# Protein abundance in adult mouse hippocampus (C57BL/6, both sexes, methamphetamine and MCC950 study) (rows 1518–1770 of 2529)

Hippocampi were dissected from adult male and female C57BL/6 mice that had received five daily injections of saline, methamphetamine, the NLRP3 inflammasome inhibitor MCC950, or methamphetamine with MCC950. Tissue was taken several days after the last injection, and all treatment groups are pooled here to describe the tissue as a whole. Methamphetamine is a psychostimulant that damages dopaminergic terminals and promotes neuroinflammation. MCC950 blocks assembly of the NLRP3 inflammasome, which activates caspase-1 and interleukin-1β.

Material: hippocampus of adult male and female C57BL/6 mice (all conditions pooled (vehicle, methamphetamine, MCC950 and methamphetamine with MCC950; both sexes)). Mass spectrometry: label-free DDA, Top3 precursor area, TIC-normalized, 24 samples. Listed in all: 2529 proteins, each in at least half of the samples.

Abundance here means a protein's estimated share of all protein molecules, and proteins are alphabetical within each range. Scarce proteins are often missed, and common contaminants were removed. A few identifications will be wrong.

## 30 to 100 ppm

| gene name | accession | protein name |
| --- | --- | --- |
| Abce1 | P61222 | ATP-binding cassette sub-family E member 1 |
| Acadvl | P50544 | Very long-chain specific acyl-CoA dehydrogenase, mitochondrial |
| Acbd6 | Q9D061 | Acyl-CoA-binding domain-containing protein 6 |
| Acsl3 | Q9CZW4 | Fatty acid CoA ligase Acsl3 |
| Actr10 | Q9QZB7 | Actin-related protein 10 |
| Acyp2 | P56375 | Acylphosphatase-2 |
| Adgrl1 | Q80TR1 | Adhesion G protein-coupled receptor L1 |
| Adprh | P54923 | ADP-ribosylhydrolase ARH1 |
| Adrm1 | Q9JKV1 | Proteasomal ubiquitin receptor ADRM1 |
| Afdn | Q9QZQ1 | Afadin |
| Agfg1 | Q8K2K6 | Arf-GAP domain and FG repeat-containing protein 1 |
| Agpat3 | Q9D517 | 1-acyl-sn-glycerol-3-phosphate acyltransferase gamma |
| Apmap | Q9D7N9 | Adipocyte plasma membrane-associated protein |
| Arcn1 | Q5XJY5 | Coatomer subunit delta |
| Arl3 | Q9WUL7 | ADP-ribosylation factor-like protein 3 |
| Arl6ip1 | Q9JKW0 | ADP-ribosylation factor-like protein 6-interacting protein 1 |
| Arl8a | Q8VEH3 | ADP-ribosylation factor-like protein 8A |
| Armc6 | Q8BNU0 | Armadillo repeat-containing protein 6 |
| Arpp19 | P56212 | cAMP-regulated phosphoprotein 19 |
| Arrb1 | Q8BWG8 | Beta-arrestin-1 |
| Astn1 | Q61137 | Astrotactin-1 |
| Atad1 | Q9D5T0 | Outer mitochondrial transmembrane helix translocase |
| Atp6v1g1 | Q9CR51 | V-type proton ATPase subunit G 1 |
| Braf | P28028 | Serine/threonine-protein kinase B-raf |
| C1qb | P14106 | Complement C1q subcomponent subunit B |
| C1qc | Q02105 | Complement C1q subcomponent subunit C |
| Cacna2d3 | Q9Z1L5 | Voltage-dependent calcium channel subunit alpha-2/delta-3 |
| Calu | O35887 | Calumenin |
| Cbx3 | P23198 | Chromobox protein homolog 3 |
| Cck | P09240 | Cholecystokinin |
| Cdc42bpb | Q7TT50 | Serine/threonine-protein kinase MRCK beta |
| Chgb | P16014 | Secretogranin-1 |
| Chl1 | P70232 | Neural cell adhesion molecule L1-like protein |
| Cmtm4 | Q8CJ61 | CKLF-like MARVEL transmembrane domain-containing protein 4 |
| Cnn3 | Q9DAW9 | Calponin-3 |
| Comtd1 | Q8BIG7 | Catechol O-methyltransferase domain-containing protein 1 |
| Cpne1 | Q8C166 | Copine-1 |
| Cpne7 | Q0VE82 | Copine-7 |
| Creld1 | Q91XD7 | Protein disulfide isomerase Creld1 |
| Cryz | P47199 | Quinone oxidoreductase |
| Cstb | Q62426 | Cystatin-B |
| Cul1 | Q9WTX6 | Cullin-1 |
| Cyb5a | P56395 | Cytochrome b5 |
| Cyb5r1 | Q9DB73 | NADH-cytochrome b5 reductase 1 |
| Dcps | Q9DAR7 | m7GpppX diphosphatase |
| Dctn6 | Q9WUB4 | Dynactin subunit 6 |
| Ddah2 | Q99LD8 | Putative hydrolase DDAH2 |
| Ddost | O54734 | Dolichyl-diphosphooligosaccharide--protein glycosyltransferase 48 kDa subunit |
| Ddx17 | Q501J6 | Probable ATP-dependent RNA helicase DDX17 |
| Decr1 | Q9CQ62 | 2,4-dienoyl-CoA reductase [(3E)-enoyl-CoA-producing], mitochondrial |
| Dhx15 | O35286 | ATP-dependent RNA helicase DHX15 |
| Dnajb6 | O54946 | DnaJ homolog subfamily B member 6 |
| Dtna | Q9D2N4 | Dystrobrevin alpha |
| Dync1i2 | O88487 | Cytoplasmic dynein 1 intermediate chain 2 |
| Eif3b | Q8JZQ9 | Eukaryotic translation initiation factor 3 subunit B |
| Eif3f | Q9DCH4 | Eukaryotic translation initiation factor 3 subunit F |
| Eif4e | P63073 | Eukaryotic translation initiation factor 4E |
| Enoph1 | Q8BGB7 | Enolase-phosphatase E1 |
| Ergic1 | Q9DC16 | Endoplasmic reticulum-Golgi intermediate compartment protein 1 |
| Exoc3 | Q6KAR6 | Exocyst complex component 3 |
| Exoc4 | O35382 | Exocyst complex component 4 |
| Exog | Q8C163 | Nuclease EXOG, mitochondrial |
| Fgf12 | P61329 | Fibroblast growth factor 12 |
| Fkbp3 | Q62446 | Peptidyl-prolyl cis-trans isomerase FKBP3 |
| Fkbp8 | O35465 | Peptidyl-prolyl cis-trans isomerase FKBP8 |
| Fn3krp | Q8K274 | Ketosamine-3-kinase |
| Fsd1 | Q7TPM6 | Fibronectin type III and SPRY domain-containing protein 1 |
| Fundc2 | Q9D6K8 | FUN14 domain-containing protein 2 |
| Fxr1 | Q61584 | RNA-binding protein FXR1 |
| Gabrb3 | P63080 | Gamma-aminobutyric acid receptor subunit beta-3 |
| Gabrg2 | P22723 | Gamma-aminobutyric acid receptor subunit gamma-2 |
| Gak | Q99KY4 | Cyclin-G-associated kinase |
| Gart | Q64737 | Trifunctional purine biosynthetic protein adenosine-3 |
| Gde1 | Q9JL56 | Glycerophosphodiester phosphodiesterase 1 |
| Get3 | O54984 | ATPase GET3 |
| Gna13 | P27601 | Guanine nucleotide-binding protein subunit alpha-13 |
| Gnai3 | Q9DC51 | Guanine nucleotide-binding protein G(i) subunit alpha-3 |
| Gng13 | Q9JMF3 | Guanine nucleotide-binding protein G(I)/G(S)/G(O) subunit gamma-13 |
| Gng4 | P50153 | Guanine nucleotide-binding protein G(I)/G(S)/G(O) subunit gamma-4 |
| Gorasp2 | Q99JX3 | Golgi reassembly-stacking protein 2 |
| Gsk3a | Q2NL51 | Glycogen synthase kinase-3 alpha |
| H1-5 | P43276 | Histone H1.5 |
| Hadh | Q61425 | Hydroxyacyl-coenzyme A dehydrogenase, mitochondrial |
| Hbb-y | P02104 | Hemoglobin subunit epsilon-Y2 |
| Hdlbp | Q8VDJ3 | Vigilin |
| Hmgcl | P38060 | Hydroxymethylglutaryl-CoA lyase, mitochondrial |
| Hnrnpa0 | Q9CX86 | Heterogeneous nuclear ribonucleoprotein A0 |
| Hsbp1 | Q9CQZ1 | Heat shock factor-binding protein 1 |
| Ilf2 | Q9CXY6 | Interleukin enhancer-binding factor 2 |
| Impact | O55091 | Protein IMPACT |
| Itsn1 | Q9Z0R4 | Intersectin-1 |
| Kars1 | Q99MN1 | Lysine--tRNA ligase |
| Kgd4 | Q9CQX8 | Alpha-ketoglutarate dehydrogenase component 4 |
| Khdrbs1 | Q60749 | KH domain-containing, RNA-binding, signal transduction-associated protein 1 |
| Kpna3 | O35344 | Importin subunit alpha-4 |
| Ksr1 | Q61097 | Kinase suppressor of Ras 1 |
| Lamp1 | P11438 | Lysosome-associated membrane glycoprotein 1 |
| Lgals1 | P16045 | Galectin-1 |
| Lin7b | O88951 | Protein lin-7 homolog B |
| Lnpk | Q7TQ95 | Endoplasmic reticulum junction formation protein lunapark |
| Lyrm4 | Q8K215 | LYR motif-containing protein 4 |
| Map7d2 | A2AG50 | MAP7 domain-containing protein 2 |
| Marcksl1 | P28667 | MARCKS-related protein |
| Mecr | Q9DCS3 | Enoyl-[acyl-carrier-protein] reductase, mitochondrial |
| Mesd | Q9ERE7 | LRP chaperone MESD |
| Mtco1 | P00397 | Cytochrome c oxidase subunit 1 |
| Mtdh | Q80WJ7 | Protein LYRIC |
| Mtnd1 | P03888 | NADH-ubiquinone oxidoreductase chain 1 |
| Mtor | Q9JLN9 | Serine/threonine-protein kinase mTOR |
| Myadm | O35682 | Myeloid-associated differentiation marker |
| Mydgf | Q9CPT4 | Myeloid-derived growth factor |
| Nadk2 | Q8C5H8 | NAD kinase 2, mitochondrial |
| Nampt | Q99KQ4 | Nicotinamide phosphoribosyltransferase |
| Ndufaf2 | Q59J78 | NADH dehydrogenase [ubiquinone] 1 alpha subcomplex assembly factor 2 |
| Ndufb2 | Q9CPU2 | NADH dehydrogenase [ubiquinone] 1 beta subcomplex subunit 2, mitochondrial |
| Ngef | Q8CHT1 | Ephexin-1 |
| Nif3l1 | Q9EQ80 | NIF3-like protein 1 |
| Nit1 | Q8VDK1 | Deaminated glutathione amidase |
| Nlgn2 | Q69ZK9 | Neuroligin-2 |
| Nt5c | Q9JM14 | 5'(3')-deoxyribonucleotidase, cytosolic type |
| Ntrk3 | Q6VNS1 | NT-3 growth factor receptor |
| Nutf2 | P61971 | Nuclear transport factor 2 |
| Oga | Q9EQQ9 | Protein O-GlcNAcase |
| Olfm1 | O88998 | Noelin |
| Paip1 | Q8VE62 | Polyadenylate-binding protein-interacting protein 1 |
| Pak2 | Q8CIN4 | Serine/threonine-protein kinase PAK 2 |
| Pdcd10 | Q8VE70 | Programmed cell death protein 10 |
| Pepd | Q11136 | Xaa-Pro dipeptidase |
| Pfdn1 | Q9CWM4 | Prefoldin subunit 1 |
| Pfdn6 | Q03958 | Prefoldin subunit 6 |
| Pgbd5 | D3YZI9 | PiggyBac transposable element-derived protein 5 |
| Pgm3 | Q9CYR6 | Phosphoacetylglucosamine mutase |
| Pick1 | Q62083 | PRKCA-binding protein |
| Pin1 | Q9QUR7 | Peptidyl-prolyl cis-trans isomerase NIMA-interacting 1 |
| Pip4k2a | O70172 | Phosphatidylinositol 5-phosphate 4-kinase type-2 alpha |
| Ppa2 | Q91VM9 | Inorganic pyrophosphatase 2, mitochondrial |
| Ppp1r12a | Q9DBR7 | Protein phosphatase 1 regulatory subunit 12A |
| Ppp1r2 | Q9DCL8 | Protein phosphatase inhibitor 2 |
| Ppp2r5c | Q60996 | Serine/threonine-protein phosphatase 2A 56 kDa regulatory subunit gamma isoform |
| Praf2 | Q9JIG8 | PRA1 family protein 2 |
| Prepl | Q8C167 | Prolyl endopeptidase-like |
| Prrt3 | Q6PE13 | Proline-rich transmembrane protein 3 |
| Psip1 | Q99JF8 | PC4 and SFRS1-interacting protein |
| Psmd14 | O35593 | 26S proteasome non-ATPase regulatory subunit 14 |
| Psmd7 | P26516 | 26S proteasome non-ATPase regulatory subunit 7 |
| Ptgds | O09114 | Prostaglandin-H2 D-isomerase |
| Ptges2 | Q8BWM0 | Prostaglandin E synthase 2 |
| Ptn | P63089 | Pleiotrophin |
| Rab4b | Q91ZR1 | Ras-related protein Rab-4B |
| Rabl6 | Q5U3K5 | Rab-like protein 6 |
| Rbbp9 | O88851 | Serine hydrolase RBBP9 |
| Rcn2 | Q8BP92 | Reticulocalbin-2 |
| Rdh14 | Q9ERI6 | Retinol dehydrogenase 14 |
| Rgs14 | P97492 | Regulator of G-protein signaling 14 |
| Rpl36 | P47964 | Large ribosomal subunit protein eL36 |
| Rpl36a | P83882 | Large ribosomal subunit protein eL42 |
| Rpn2 | Q9DBG6 | Dolichyl-diphosphooligosaccharide--protein glycosyltransferase subunit 2 |
| RTRAF | Q9CQE8 | RNA transcription, translation and transport factor protein |
| Scamp3 | O35609 | Secretory carrier-associated membrane protein 3 |
| Scg2 | Q03517 | Secretogranin-2 |
| Selenbp1 | P17563 | Methanethiol oxidase |
| Serpina1a | P07758 | Alpha-1-antitrypsin 1-1 |
| Serpinb1a | Q9D154 | Leukocyte elastase inhibitor A |
| Sgtb | Q8VD33 | Small glutamine-rich tetratricopeptide repeat-containing protein beta |
| Sh3gl3 | Q62421 | Endophilin-A3 |
| Shisa4 | Q8CA71 | Protein shisa-4 |
| Shisa7 | Q8C3Q5 | Protein shisa-7 |
| Skt | A2AQ25 | Sickle tail protein |
| Slc16a1 | P53986 | Monocarboxylate transporter 1 |
| Slc17a6 | Q8BLE7 | Vesicular glutamate transporter 2 |
| Slc25a20 | Q9Z2Z6 | Mitochondrial carnitine/acylcarnitine carrier protein |
| Slc44a2 | Q8BY89 | Choline transporter-like protein 2 |
| Slc7a5 | Q9Z127 | Large neutral amino acids transporter small subunit 1 |
| Snrnp70 | Q62376 | U1 small nuclear ribonucleoprotein 70 kDa |
| Snrpb | P27048 | Small nuclear ribonucleoprotein-associated protein B |
| Snx1 | Q9WV80 | Sorting nexin-1 |
| Snx2 | Q9CWK8 | Sorting nexin-2 |
| Sord | Q64442 | Sorbitol dehydrogenase |
| Sort1 | Q6PHU5 | Sortilin |
| Sparcl1 | P70663 | SPARC-like protein 1 |
| Srm | Q64674 | Spermidine synthase |
| Srsf4 | Q8VE97 | Serine/arginine-rich splicing factor 4 |
| Srsf7 | Q8BL97 | Serine/arginine-rich splicing factor 7 |
| Ssbp1 | Q9CYR0 | Single-stranded DNA-binding protein, mitochondrial |
| Stk24 | Q99KH8 | Serine/threonine-protein kinase 24 |
| Strn | O55106 | Striatin |
| Stxbp6 | Q8R3T5 | Syntaxin-binding protein 6 |
| Sult4a1 | P63046 | Sulfotransferase 4A1 |
| Svop | Q8BFT9 | Synaptic vesicle 2-related protein |
| Syt3 | O35681 | Synaptotagmin-3 |
| Tars1 | Q9D0R2 | Threonine--tRNA ligase 1, cytoplasmic |
| Tbcb | Q9D1E6 | Tubulin-folding cofactor B |
| Tecpr1 | Q80VP0 | Tectonin beta-propeller repeat-containing protein 1 |
| Them4 | Q3UUI3 | Acyl-coenzyme A thioesterase THEM4 |
| Timm8b | P62077 | Mitochondrial import inner membrane translocase subunit Tim8 B |
| Tiprl | Q8BH58 | TIP41-like protein |
| Tln1 | P26039 | Talin-1 |
| Tmem11 | Q8BK08 | Transmembrane protein 11, mitochondrial |
| Tmem126a | Q9D8Y1 | Transmembrane protein 126A |
| Tnik | P83510 | Traf2 and NCK-interacting protein kinase |
| Tnpo2 | Q99LG2 | Transportin-2 |
| Tomm20 | Q9DCC8 | Mitochondrial import receptor subunit TOM20 homolog |
| Tomm22 | Q9CPQ3 | Mitochondrial import receptor subunit TOM22 homolog |
| Tpd52 | Q62393 | Tumor protein D52 |
| Tpd52l2 | Q9CYZ2 | Tumor protein D54 |
| Trim3 | Q9R1R2 | Tripartite motif-containing protein 3 |
| Tsfm | Q9CZR8 | Elongation factor Ts, mitochondrial |
| Txndc17 | Q9CQM5 | Thioredoxin domain-containing protein 17 |
| Uba6 | Q8C7R4 | Ubiquitin-like modifier-activating enzyme 6 |
| Ufc1 | Q9CR09 | Ubiquitin-fold modifier-conjugating enzyme 1 |
| Ufm1 | P61961 | Ubiquitin-fold modifier 1 |
| Vamp1 | Q62442 | Vesicle-associated membrane protein 1 |
| Vta1 | Q9CR26 | Vacuolar protein sorting-associated protein VTA1 homolog |
| Wasf3 | Q8VHI6 | Actin-binding protein WASF3 |
| Wdr47 | Q8CGF6 | WD repeat-containing protein 47 |

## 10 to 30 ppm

| gene name | protein id | description |
| --- | --- | --- |
| Aamdc | Q8R0P4 | Mth938 domain-containing protein |
| Acaa1a | Q921H8 | 3-ketoacyl-CoA thiolase A, peroxisomal |
| Acot11 | Q8VHQ9 | Acyl-coenzyme A thioesterase 11 |
| Chmp2a | Q9DB34 | Charged multivesicular body protein 2a |
| Chordc1 | Q9D1P4 | Cysteine and histidine-rich domain-containing protein 1 |
| Cnpy2 | Q9QXT0 | Protein canopy homolog 2 |
| Dync1li2 | Q6PDL0 | Cytoplasmic dynein 1 light intermediate chain 2 |
| Efr3b | Q6ZQ18 | Protein EFR3 homolog B |
| Eif1 | P48024 | Eukaryotic translation initiation factor 1 |
| Eif3d | O70194 | Eukaryotic translation initiation factor 3 subunit D |
| Eif3g | Q9Z1D1 | Eukaryotic translation initiation factor 3 subunit G |
| Ephx1 | Q9D379 | Epoxide hydrolase 1 |
| Ewsr1 | Q61545 | RNA-binding protein EWS |
| Fam169a | Q5XG69 | Soluble lamin-associated protein of 75 kDa |
| Hnmt | Q91VF2 | Histamine N-methyltransferase |
| Kctd16 | Q5DTY9 | BTB/POZ domain-containing protein KCTD16 |
| Map1s | Q8C052 | Microtubule-associated protein 1S |
| Naa15 | Q80UM3 | N-alpha-acetyltransferase 15, NatA auxiliary subunit |
| Osbp | Q3B7Z2 | Oxysterol-binding protein 1 |
| Pafah1b3 | Q61205 | Platelet-activating factor acetylhydrolase IB subunit alpha1 |
| Pde4d | Q01063 | 3',5'-cyclic-AMP phosphodiesterase 4D |
| Pithd1 | Q8BWR2 | PITH domain-containing protein 1 |
| Pitpnm2 | Q6ZPQ6 | Membrane-associated phosphatidylinositol transfer protein 2 |
| Pkp4 | Q68FH0 | Plakophilin-4 |
| Ppt1 | O88531 | Palmitoyl-protein thioesterase 1 |
| Psmd9 | Q9CR00 | 26S proteasome non-ATPase regulatory subunit 9 |
| Rabep1 | O35551 | Rab GTPase-binding effector protein 1 |
| Rars1 | Q9D0I9 | Arginine--tRNA ligase, cytoplasmic |
| Slc12a2 | P55012 | Solute carrier family 12 member 2 |
| Slc25a25 | A2ASZ8 | Mitochondrial adenyl nucleotide antiporter SLC25A25 |
| Smpd3 | Q9JJY3 | Sphingomyelin phosphodiesterase 3 |
| Snrpd3 | P62320 | Small nuclear ribonucleoprotein Sm D3 |
| Snrpg | P62309 | Small nuclear ribonucleoprotein G |
| Stx7 | O70439 | Syntaxin-7 |
| Tceal5 | Q8CCT4 | Transcription elongation factor A protein-like 5 |
| Tnks1bp1 | P58871 | 182 kDa tankyrase-1-binding protein |
| Tomm34 | Q9CYG7 | Mitochondrial import receptor subunit TOM34 |
| Ubap2l | Q80X50 | Ubiquitin-associated protein 2-like |